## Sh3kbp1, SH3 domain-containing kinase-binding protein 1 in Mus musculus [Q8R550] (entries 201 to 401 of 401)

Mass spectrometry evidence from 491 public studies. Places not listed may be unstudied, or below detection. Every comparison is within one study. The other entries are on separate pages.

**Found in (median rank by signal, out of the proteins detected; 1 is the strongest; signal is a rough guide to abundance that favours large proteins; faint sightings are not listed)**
glomerulus | no. 3800 of 7400 (2 studies, 1900 to 5700)
immortalized macrophages | no. 3100 of 4900 (1 study)
kidney | no. 3600 of 6700 (6 studies, 2200 to 4100)
IMG microglial cells | no. 4000 of 7700 (2 studies, 3600 to 4300)
BMA3.1A7 cells | no. 3400 of 5500 (1 study)
brain endothelial cells | no. 3400 of 5500 (3 studies, 2600 to 3700)
somites | no. 4000 of 7500 (1 study)
neuroblastoma tumor | no. 4200 of 8200 (2 studies, 3000 to 5300)
anterior presomitic mesoderm | no. 4000 of 7500 (1 study)
MEF cells | no. 3300 of 5100 (1 study)
spermatogonia | no. 3600 of 5900 (2 studies, 3200 to 4000)
liver | no. 3800 of 6600 (7 studies, 1900 to 5600)
RAW264.7 cells | no. 3400 of 5300 (3 studies, 680 to 3500)
small intestine | no. 3400 of 5200 (1 study)
colon (Mus musculus with Citrobacter rodentium) | no. 3300 of 4700 (1 study)
Neuro-2a cells | no. 4100 of 7200 (2 studies, 3400 to 4800)
retina | no. 4200 of 7500 (2 studies, 3600 to 4800)
jejunum | no. 4300 of 7600 (2 studies, 3100 to 5600)
round spermatids | no. 3900 of 6100 (2 studies, 3200 to 4600)
posterior presomitic mesoderm | no. 4300 of 7400 (1 study)
mammary xenograft tumor (Homo sapiens with Mus musculus) | no. 4700 of 8100 (1 study)
cardiac outflow tract | no. 4100 of 6200 (1 study)
MIN6 cells | no. 4700 of 8300 (1 study)
stomach | no. 4600 of 7700 (3 studies, 3600 to 5200)
MH22a cells | no. 4300 of 6300 (1 study)
thoracic aorta | no. 4900 of 7900 (1 study)
podocytes | no. 4800 of 7400 (1 study)

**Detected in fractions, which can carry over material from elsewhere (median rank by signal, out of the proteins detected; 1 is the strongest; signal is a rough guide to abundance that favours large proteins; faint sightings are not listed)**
blood plasma, extracellular vesicles | no. 18 of 1500 (1 study)
T-cell blasts, T-cell immunological synaptosomes | no. 320 of 3300 (1 study)
C2C12 cells, cytoplasm | no. 510 of 6900 (1 study)
bone marrow, cytoplasm | no. 650 of 7300 (1 study)
bone marrow neutrophils, neutrophil extracellular traps | no. 580 of 4600 (1 study)
dermal microvascular endothelial cells, extracellular vesicles | no. 510 of 3300 (1 study)
MC38 cells, culture medium | no. 390 of 1800 (1 study)
cerebral cortex, synaptoneurosomes | no. 1100 of 8600 (1 study)
bone marrow neutrophils, neutrophil extracellular traps (Mus musculus with SFTS virus) | no. 810 of 4200 (1 study)
heart, decellularized extracellular matrix | no. 730 of 2600 (1 study)
hepatic stellate cells, cytosol | no. 810 of 3100 (1 study)
T-cell blasts, exosomes | no. 820 of 3100 (1 study)
bone marrow, membranes | no. 1600 of 8500 (1 study)
striatum, synaptosomes | no. 1600 of 7800 (1 study)
brain, synaptoneurosomes | no. 1300 of 4300 (1 study)
brain and spinal cord, myelin | no. 1300 of 4400 (1 study)
brain endothelial cells, extracellular vesicles | no. 1400 of 4900 (1 study)
gonadal white adipocytes, culture medium | no. 1900 of 6900 (1 study)
cerebral cortex, synaptosomes | no. 2300 of 8100 (1 study)

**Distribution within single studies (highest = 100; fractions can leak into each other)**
left ventricle 100, right ventricle 95, left atrium 35, right atrium 34
spleen 100, thymus 46, lung 1
late 1-cell embryo 100, 4-cell embryo 98, late 2-cell embryo 96, 8-cell embryo 81, down to blastocyst 25
cultured microglia 100, microglia 50, BV-2 cells 18
brain 100, kidney 39, liver 31
brain 100, subcutaneous white adipose tissue 97, bone marrow 86, heart 80, down to liver 29
dorsal spinal cord 100, paw skin 79, sciatic nerve 53, dorsal root ganglion 28
striatum 100, septum 98, frontal cortex 97, olfactory bulb 92, down to cerebellum 42
fractions of 4T1 cells: small extracellular vesicles 100, large extracellular vesicles 27, blebbisomes 13, motile vesicles 13, down to 2800 g pellet 12

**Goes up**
3T3-L1 adipocytes differentiated in culture; Lactobacillus reuteri lysate vs untreated, day 8 of differentiation: 3.5-fold (n=4)
secreted proteins in concentrated culture supernatant of mouse 9091 pancreatic cancer cells; trametinib plus nintedanib (3 days) vs untreated: 1.5-fold (n=3)
secreted proteins in concentrated culture supernatant of mouse 9091 pancreatic cancer cells; trametinib plus nintedanib (7 days) vs untreated: 1.6-fold (n=3)
aorta arch of adult male Ldlr-/- mice; high-fat diet vs normal chow diet: 1.7-fold (n=5)
subcellular fractions of mouse Ba/F3 cells expressing FLT3-ITD in the juxtamembrane domain; midostaurin (100 nM, 24 h) vs untreated: 2.1-fold (n=3)
distal colon of mice; treated vs untreated: 1.9-fold (n=8)
epididymal visceral white adipose tissue of mice; 8 weeks high-fat diet vs 8 weeks regular chow: 4.4-fold (n=5)
epididymal visceral white adipose tissue of mice; 4 weeks high-fat diet then 4 weeks chow vs 8 weeks regular chow: 5-fold (n=5)
mouse EPP2 pancreatic cancer cells with doxycycline-induced Cas9; Elp3 knockout vs control, both DMSO: 1.5-fold (n=5)
mouse EPP2 pancreatic cancer cells with doxycycline-induced Cas9; Ctu1 knockout vs control, both with 50 nM rapamycin: 1.5-fold (n=5)
mouse EPP2 pancreatic cancer cells with doxycycline-induced Cas9; Elp3 knockout vs control, both with 50 nM rapamycin: 1.6-fold (n=5)
mouse EPP2 pancreatic cancer cells with doxycycline-induced Cas9; 50 nM rapamycin (40 h) vs DMSO in Ctu1 knockout cells: 1.7-fold (n=5)
mouse EPP2 pancreatic cancer cells with doxycycline-induced Cas9; 50 nM rapamycin (40 h) vs DMSO in Elp3 knockout cells: 1.5-fold (n=5)
mouse embryonic stem cell-derived gastruloids; 48 h vs 0 h: 1.8-fold (n=3)
mouse embryonic stem cell-derived gastruloids; 72 h vs 0 h: 2.1-fold (n=3)
mouse embryonic stem cell-derived gastruloids; 96 h vs 0 h: 1.7-fold (n=3)
mouse embryonic stem cell-derived gastruloids; 120 h vs 0 h: 2.2-fold (n=3)
neutrophils differentiated from mouse Hoxb8 cells for 4 days vs mouse Hoxb8 cell-derived progenitors, before differentiation; day 4 neutrophils vs day 0 progenitors, control cells: 2.6-fold (n=3)
immortalized bone-marrow-derived macrophages from mice; Pam3CSK4 priming then transfected Kdo2-lipid A vs untreated: 1.7-fold (n=3)
kidney of mice with hepatocyte-specific Uox deletion and control mice; liver-specific Uox knockout vs control: 2.4-fold (n=6)
livers of 5-week-old HyD-LIR flox/flox mice; hepatocyte-specific HyD-LIR-Venus expression (Alb-Cre) vs HyD-LIR flox/flox control without Cre: 3.1-fold
liver of mice; CDAHFD vs regular chow: 2.1-fold (n=6)
livers of adult female mice after 24 h fasting; hepatocyte Tsc1 knockout with RagA GTP vs wild type: 1.5-fold (n=4)
liver of adult male mice; fast food-mimicking diet vs low-fat diet, both at 22 °C for 24 weeks: 1.7-fold (n=6)
mouse macrophages in culture; Neisseria OMVs (50 µg/mL, 24 h) vs PBS: 1.6-fold (n=3)
neocortex lysate of CD-1 mice; E15.5 vs E14: 1.6-fold (n=3)
mouse NIH-3T3 fibroblasts; valinomycin vs vehicle: 2.5-fold (n=3)
oocytes isolated from mouse ovaries; postnatal day 10 vs day 5: 2.3-fold (n=6)
oocytes isolated from mouse ovaries; postnatal day 15 vs day 10: 2.6-fold (n=6)
pancreas of mice; cerulein-induced acute pancreatitis vs sham: 2.4-fold (n=6)
proximal colon of mice; treated vs untreated: 1.9-fold (n=8)
sorted blood reticulocytes of mice; Ube2h conditional knockout (Vav1-Cre) vs wild type: 1.4-fold (n=3)
sciatic nerve of 4-week-old female mice; spared nerve injury vs sham surgery, 14 days after: 1.5-fold (n=5)
back skin of adult mice; imiquimod with vehicle gel vs vehicle gel only: 2-fold (n=6)
spleen of C57BL/6J mice; 4 weeks vs 1 week of age: 2.5-fold (n=10)
visceral white adipose tissue of adult male C57BL/6 mice; high-fat diet vs control diet: 2.7-fold (n=6)

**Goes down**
primary B cells from mouse lymph nodes, activated in culture; LPS + IL-4 stimulation vs naive: 2.2-fold (n=3)
CD19+ B cells sorted from lymph nodes of adult C57BL/6 mice; LPS and IL-4 (24 h) vs naive: 1.8-fold (n=3)
splenic CD23+ B cells from mice, purified and stimulated in vitro; TLR9 ligand added vs none, in wild-type B cells stimulated with anti-IgM and anti-CD40: 2-fold (n=4)
splenic CD23+ B cells from mice, purified and stimulated in vitro; TLR9 ligand added vs none, in Rock1 knockout B cells stimulated with anti-IgM and anti-CD40: 1.8-fold (n=4)
B cells purified from lymph nodes of adult C57BL/6 mice; anti-CD40 + IL-4 (40 h) vs naive: 3.8-fold (n=3)
B cells purified from lymph nodes of adult C57BL/6 mice; anti-IgM + anti-CD40 (40 h) vs naive: 2-fold (n=3)
B cells purified from lymph nodes of adult C57BL/6 mice; anti-IgM + anti-CD40 + IL-4 (40 h) vs naive: 2.5-fold (n=3)
B cells purified from lymph nodes of adult C57BL/6 mice; anti-IgM + IL-4 (40 h) vs naive: 2.1-fold (n=3)
blastocysts from C57BL/6J female x PWK/PhJ male mice, cultured in vitro from 8-cell embryos vs full-grown oocytes of C57BL/6J female mice; blastocyst vs full-grown oocyte: quantified only in Full-grown oocyte (n=2)
FACS-sorted blood progenitor cells from mice; GATA-2 -77 enhancer mutant vs wild type: 1.5-fold (n=3)
flow-sorted bone marrow neutrophils of adult mice; Candida albicans infection (5 days) vs PBS injection: 1.5-fold (n=3)
C2C12 mouse myoblast cell lysates; Igf2 GGCT motif deletion vs wild type: 1.9-fold
primary CD4+ T cells from mice transduced with an empty vector; CD3/CD28 activation for 24 h vs non-stimulated, empty vector: 1.6-fold (n=4)
primary CD4+ T cells from mice transduced with an empty vector; CD3/CD28 activation for 48 h vs non-stimulated, empty vector: 2.1-fold (n=4)
mouse CD8 T cells activated and expanded in culture for 8 days; Dot1l knockout vs wild type: 1.6-fold (n=4)
CD8+ T cells from wild-type mice; CD3/CD28 stimulation for 48 h vs not stimulated, Foxk1 knockout: 3.3-fold (n=4)
cultured dorsal root ganglion explants of adult wild-type mice; oxaliplatin (50 uM, 48 h) vs vehicle: 1.5-fold (n=4)
mouse embryonic fibroblasts and early iPSC colonies during reprogramming with Yamanaka factors; CYLD-deficient vs wild-type, day 3 of reprogramming: 1.6-fold (n=3)
mouse embryonic fibroblasts and early iPSC colonies during reprogramming with Yamanaka factors; CYLD-deficient vs wild-type, day 4 of reprogramming: 2.9-fold (n=3)
mouse embryonic fibroblasts and early iPSC colonies during reprogramming with Yamanaka factors; day 3 vs day 0 of reprogramming, wild-type: 3.4-fold (n=3)
mouse embryonic fibroblasts and early iPSC colonies during reprogramming with Yamanaka factors; day 3 vs day 0 of reprogramming, CYLD-deficient: 2.4-fold (n=3)
cranial motor neurons induced from mouse embryonic stem cells; cyclopiazonic acid (36 h) vs untreated: 1.4-fold (n=2)
immortalized mouse macrophages (wild type); LPS (24 h) vs untreated: 1.8-fold (n=3)
kidney of C57BL/6J mice; 4 weeks vs 1 week of age: 1.7-fold (n=10)
quiescent primary lung fibroblasts from mice, grown to confluence in culture; 450 mOsm/l medium vs 350 mOsm/l control, both at 37 °C: 1.5-fold (n=2)
oocyte-like cells (mini-oocytes) induced in culture from mouse embryonic stem cells vs fully grown oocytes collected from ovaries of mice; 8F mini-oocytes (day 21) vs in vivo fully grown oocytes: 2.4-fold (n=3)
naive CD4+ T cells purified from spleens of mice; 24 h activation with anti-CD3/CD28 vs resting, young mice: 1.8-fold (n=3)
primary hepatocytes isolated from liver of adult male C57BL/6NTac mice and 2D-cultured vs liver of adult male C57BL/6NTac mice; 24 h 2D culture of primary hepatocytes vs whole liver: quantified only in Liver (n=8)
sorted male germ cells from mouse testis; zygotene vs leptotene spermatocytes: 2.3-fold (n=3)
sorted male germ cells from mouse testis; early pachytene vs zygotene spermatocytes: 2.9-fold (n=3)
flow-sorted splenic CD4+ T cells from Plasmodium chabaudi-infected mice at day 6 of infection; activated (CD11a-positive) vs control (CD11a-negative) CD4+ T cells, in P2rx7 knockout mice: 1.6-fold (n=3)
testis of six-week-old male C57 mice; NHWD870 (4 mg/kg, 3 weeks) vs untreated: 1.4-fold (n=3)

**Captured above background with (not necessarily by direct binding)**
streptavidin pull-downs from brainstem of adult mice; TH-Cre;Rosa26-TurboID biotinylated-protein pull-down vs wild-type without TurboID: quantified only in TurboID mice (n=3)
Strep-Tactin pull-downs from short-term expanded primary mouse CD4+ T cells; Cbl-OST pull-down vs wild-type untagged control, unstimulated: 510-fold (n=3)
Strep-Tactin pull-downs from short-term expanded primary mouse CD4+ T cells; Cbl-OST pull-down vs wild-type untagged control, 300 s stimulation: 130-fold (n=3)
Strep-Tactin pull-downs from primary CD4+ T cells of mice; CD2-OST pull-down vs untagged wild-type control, both after 5 min anti-CD2 stimulation: quantified only in CD2-OST anti-CD2 5 min (n=3)
streptavidin pull-downs of biotinylated proteins from mouse cortical neurons; PSD95 turboID vs cytosolic turboID: 6.6-fold (n=2)
streptavidin pull-downs of biotinylated proteins from mouse cortical neurons; Homer1 turboID vs cytosolic turboID: 4.7-fold (n=2)
BioID streptavidin pull-downs from cultured mouse cortical neurons; PSD95 BioID pull-down vs luciferase BioID control: 2.9-fold (n=3)
biotinylated proteins captured from hippocampal CA1 pyramidal neurons of mice; PSD95 intrabody-TurboID vs control TurboID, wild-type mice, 1 month: 3.2-fold (n=4)
biotinylated proteins captured from hippocampal CA1 pyramidal neurons of mice; PSD95 intrabody-TurboID vs control TurboID, AppNL-G-F mice, 1 month: 3-fold (n=4)
biotinylated proteins captured from hippocampal CA1 pyramidal neurons of mice; PSD95 intrabody-TurboID vs control TurboID, wild-type mice, 6 months: 2.8-fold (n=4)
biotinylated proteins captured from hippocampal CA1 pyramidal neurons of mice; PSD95 intrabody-TurboID vs control TurboID, AppNL-G-F mice, 6 months: 4-fold (n=4); this study has 2 more such comparisons
streptavidin pull-downs of biotinylated proteins from mouse im-PSC-C2 pancreatic fibroblasts; BirA*-ILK proximity labelling vs BirA* control: 2.3-fold (n=3)
streptavidin pull-downs of biotinylated proteins from mouse im-PSC-C2 pancreatic fibroblasts; BirA*-palladin proximity labelling vs BirA* control: 2.1-fold (n=3)
streptavidin pull-downs of biotinylated proteins from mouse im-PSC-C2 pancreatic fibroblasts; BirA*-p130Cas proximity labelling vs BirA* alone: 5.4-fold (n=3)
streptavidin pull-downs from somatosensory cortex of Tlx3-Cre mice (layer 5 IT neurons); PSD-targeted TurboID vs cytoplasmic TurboID: 8.2-fold (n=3)
streptavidin pull-downs from somatosensory cortex of Sim1-Cre mice (layer 5 PT neurons); PSD-targeted TurboID vs no TurboID: quantified only in Sim1 PSD (n=2)
streptavidin pull-downs from somatosensory cortex of Sim1-Cre mice (layer 5 PT neurons); PSD-targeted TurboID vs cytoplasmic TurboID: 5.9-fold (n=3)
anti-CD5 pull-downs from mouse thymocytes; CD5 pull-down from wild-type vs Cd5-knockout thymocytes, both pervanadate-treated: 4-fold (n=8)
anti-CD5 pull-downs from mouse thymocytes; CD5 pull-down from wild-type vs Cd5-knockout thymocytes, both pervanadate for 1 min: 6.9-fold (n=3)
anti-CD5 pull-downs from mouse thymocytes; CD5 pull-down from wild-type vs Cd5-knockout thymocytes, both pervanadate for 10 min: 4.3-fold (n=3)

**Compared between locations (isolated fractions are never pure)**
extracellular vesicles from mouse 4T1 breast cancer cells; MoVes vs small EVs: 6.7-fold lower (n=3)
extracellular vesicles from mouse 4T1 breast cancer cells; MoVes vs large EVs: 2.4-fold lower (n=3)
Mus musculus; cerebellum vs frontal cortex: 2.4-fold lower (n=8)
Mus musculus; dorsal spinal cord vs dorsal root ganglia: 3.6-fold higher (n=6)
Mus musculus; kidney vs brain: 2.6-fold lower (n=2)
Mus musculus nuclear extract; kidney vs liver, ZT4: 4.7-fold higher (n=3)
Mus musculus; abscess vs cortex, 4 days post infection: 3.4-fold higher (n=3)
heart tissue of mice; left atrium vs left ventricle: 2.5-fold lower (n=3)
Mus musculus; liver vs brain: 3.2-fold lower (n=2)
Mus musculus; mesangial cells vs endothelial cells: quantified only in mesangial (n=5)
Mus musculus; preCFU-E vs preMegE, both wild type: 1.6-fold lower (n=3)
heart tissue of mice; right atrium vs right ventricle: 2.8-fold lower (n=3)
Mus musculus T-cell blasts; TIS vs parental cell lysate: 2-fold higher (n=3)
Mus musculus T-cell blasts; TIS vs parental cell lysate: 2.3-fold lower (n=3)
Mus musculus T-cell blasts; CD8+ vs CD4+ T-cell blast lysate: 1.7-fold lower (n=3)
Mus musculus; thymus vs spleen: 2.2-fold lower (n=3)

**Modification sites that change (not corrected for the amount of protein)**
S159 phosphorylation (Q8R550): hippocampus of adult male C57BL/6N mice; pilocarpine-induced status epilepticus vs mock treatment, both 4 h after, diazepam given to both: 1.5-fold higher (n=4)
S227 phosphorylation (Q8R550): mouse NMuMG mammary epithelial cells stably expressing the indicated construct; Fgfr2 lacking exon 18 overexpression vs GFP: 2.2-fold higher (n=4)
S274 phosphorylation (Q8R550): 3T3-L1 adipocytes differentiated in culture from fibroblasts; insulin stimulation vs no insulin, both untreated: 1.8-fold higher (n=4)
S274 phosphorylation (Q8R550): mouse 3T3-L1 adipocytes differentiated in culture; insulin (100 nM, 10 min) vs no insulin, in control cells: 1.7-fold higher (n=6)
S274 phosphorylation (Q8R550): mouse 3T3-L1 adipocytes differentiated in culture; insulin (100 nM, 10 min) vs no insulin, in MPQ-treated cells: 2.3-fold higher (n=4)
S274 phosphorylation (Q8R550): mouse 3T3-L1 adipocytes differentiated in culture; insulin (100 nM, 10 min) vs no insulin, in antimycin A-treated cells: 1.7-fold higher (n=4)
S274 phosphorylation (Q8R550): mouse 3T3-L1 adipocytes differentiated in culture; TNF vs untreated, both insulin-stimulated: 2.6-fold higher (n=4)
S274 phosphorylation (Q8R550): mouse 3T3-L1 adipocytes differentiated in culture; TNF vs untreated, both unstimulated: 2.7-fold higher (n=4)
S274 phosphorylation (Q8R550): mouse Ba/F3 pro-B cells expressing JAK2; JAK2 V617F vs wild-type JAK2, both untreated: 7.4-fold lower (n=4)
S274 phosphorylation (Q8R550): mouse Ba/F3 cells expressing FLT3-ITD with the insertion in the juxtamembrane domain; quizartinib (24 h) vs untreated: 2.2-fold higher (n=4)
S274 phosphorylation (Q8R550): isogenic mouse Neuro-2a cells expressing human apoE; apoE4 vs apoE3 expression: 4.4-fold higher (n=3)
S454 phosphorylation (Q8R550): mouse NMuMG mammary epithelial cells stably expressing the indicated construct; Fgfr2 lacking exon 18 overexpression vs GFP: quantified only in Fgfr2-dE18 (n=4)
S488 phosphorylation (Q8R550): mouse embryonic fibroblast lysate immobilized on beads, on-bead in vitro kinase assay; wild-type ULK1 vs kinase-dead ULK1: 21-fold higher (n=3)
S537 phosphorylation (Q8R550): mouse 3T3-L1 adipocytes differentiated in culture; TNF vs untreated, both insulin-stimulated: 4.1-fold higher (n=4)
S537 phosphorylation (Q8R550): mouse 3T3-L1 adipocytes differentiated in culture; TNF vs untreated, both unstimulated: 6.2-fold higher (n=4)
S546 phosphorylation (Q8R550): ULK1/ULK2 double knockout mouse embryonic fibroblasts; HBSS starvation (1 h) vs fed DMEM, in ULK1-re-expressing cells: 1.7-fold higher (n=5)
S553 phosphorylation (Q8R550): mouse 3T3-L1 adipocytes differentiated in culture; chronic insulin vs untreated, both insulin-stimulated: 1.7-fold higher (n=4)
S553 phosphorylation (Q8R550): mouse 3T3-L1 adipocytes differentiated in culture; dexamethasone vs untreated, both insulin-stimulated: 1.8-fold lower (n=4)
S553 phosphorylation (Q8R550): mouse 3T3-L1 adipocytes differentiated in culture; TNF vs untreated, both insulin-stimulated: 2.4-fold higher (n=4)
S553 phosphorylation (Q8R550): mouse 3T3-L1 adipocytes differentiated in culture; TNF vs untreated, both unstimulated: 2.3-fold higher (n=4)
S553 phosphorylation (Q8R550): mouse NMuMG mammary epithelial cells stably expressing the indicated construct; full-length Fgfr2 overexpression vs GFP: quantified only in Fgfr2-FL (n=4)
S553 phosphorylation (Q8R550): mouse NMuMG mammary epithelial cells stably expressing the indicated construct; Fgfr2 lacking exon 18 overexpression vs GFP: quantified only in Fgfr2-dE18 (n=4)
S553 and/or S555 phosphorylation (Q8R550): mouse Ba/F3 pro-B cells expressing JAK2; JAK2 V617F vs wild-type JAK2, both untreated: quantified only in WT untreated (n=4)
S555 phosphorylation (Q8R550): mouse 3T3-L1 adipocytes differentiated in culture; chronic insulin vs untreated, both insulin-stimulated: 1.7-fold higher (n=4)
S555 phosphorylation (Q8R550): mouse 3T3-L1 adipocytes differentiated in culture; TNF vs untreated, both insulin-stimulated: 1.7-fold higher (n=4)
S555 phosphorylation (Q8R550): mouse 3T3-L1 adipocytes differentiated in culture; TNF vs untreated, both unstimulated: 1.8-fold higher (n=4)
S555 phosphorylation (Q8R550): mouse NMuMG mammary epithelial cells stably expressing the indicated construct; Fgfr2 lacking exon 18 vs full-length Fgfr2: 1.7-fold higher (n=4)
S630 phosphorylation (Q8R550): mouse 3T3-L1 adipocytes differentiated in culture; antimycin A vs untreated, both insulin-stimulated: 1.7-fold higher (n=4)
S631 phosphorylation (Q8R550): mouse 3T3-L1 adipocytes differentiated in culture; chronic insulin vs untreated, both insulin-stimulated: 1.8-fold higher (n=4)
S631 phosphorylation (Q8R550): mouse 3T3-L1 adipocytes differentiated in culture; TNF vs untreated, both insulin-stimulated: 2.3-fold higher (n=4)
S631 phosphorylation (Q8R550): mouse 3T3-L1 adipocytes differentiated in culture; dexamethasone vs untreated, both unstimulated: 1.6-fold lower (n=4)
S631 phosphorylation (Q8R550): mouse 3T3-L1 adipocytes differentiated in culture; TNF vs untreated, both unstimulated: 2.1-fold higher (n=4)
S631 phosphorylation (Q8R550): mouse Ba/F3 pro-B cells expressing JAK2; JAK2 V617F vs wild-type JAK2, both untreated: 7.4-fold lower (n=4)
S631 phosphorylation (Q8R550): mouse Ba/F3 pro-B cells expressing JAK2; ruxolitinib and EPO vs EPO alone, wild-type JAK2: 2.3-fold higher (n=4)
S631 phosphorylation (Q8R550): mouse Ba/F3 pro-B cells expressing JAK2 V617F; MEK inhibitor vs DMSO: quantified only in DMSO (n=4)
S631 phosphorylation (Q8R550): mouse Ba/F3 cells expressing FLT3-ITD with the insertion in the juxtamembrane domain; quizartinib (24 h) vs untreated: 2.5-fold higher (n=4)
S631 phosphorylation (Q8R550): ULK1/ULK2 double knockout mouse embryonic fibroblasts; HBSS starvation (1 h) vs fed DMEM, in ULK1-re-expressing cells: 1.6-fold higher (n=5)
S631 phosphorylation (Q8R550): quiescent primary lung fibroblasts from mice, grown to confluence in culture; 450 mOsm/l medium vs 350 mOsm/l control, both at 37 °C: 2.1-fold lower (n=2)
S631 phosphorylation (Q8R550): mouse NMuMG mammary epithelial cells stably expressing the indicated construct; full-length Fgfr2 overexpression vs GFP: 2.4-fold higher (n=4)
S631 phosphorylation (Q8R550): mouse NMuMG mammary epithelial cells stably expressing the indicated construct; Fgfr2 lacking exon 18 overexpression vs GFP: 3.7-fold higher (n=4)
S631 phosphorylation (Q8R550): mouse NMuMG mammary epithelial cells stably expressing the indicated construct; Fgfr2 lacking exon 18 vs full-length Fgfr2: 1.5-fold higher (n=4)
S631 phosphorylation (Q8R550): mouse NMuMG mammary epithelial cells stably expressing the indicated construct; Fgfr2 lacking exon 18 fused to Bicc1 vs full-length Fgfr2 fused to Bicc1: 1.8-fold higher (n=3)